Title: Gallus gallus CAND2 – TIP120 domain-containing protein

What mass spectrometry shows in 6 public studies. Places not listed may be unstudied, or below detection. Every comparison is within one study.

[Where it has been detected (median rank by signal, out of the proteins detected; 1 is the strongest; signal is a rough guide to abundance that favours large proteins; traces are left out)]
breast muscle: rank 180 of 1300 (1 study)
chondrogenic micromass culture: rank 1500 of 5900 (1 study)
DT40 cells: rank 1500 of 5100 (2 studies, 1200 to 1800)
liver: rank 2100 of 5300 (1 study)

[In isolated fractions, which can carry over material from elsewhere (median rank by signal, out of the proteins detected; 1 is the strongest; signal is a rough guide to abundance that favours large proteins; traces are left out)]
pectoralis major muscle, sarcoplasmic reticulum: rank 180 of 1700 (1 study)

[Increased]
day 15 vs day 1 of chondrogenic culture [chondrogenic micromass cultures from chicken embryonic limb bud chondroprogenitor cells]: 2.9x (n=3)
day 6 vs day 1 of chondrogenic culture [chondrogenic micromass cultures from chicken embryonic limb bud chondroprogenitor cells]: 2.5x (n=3)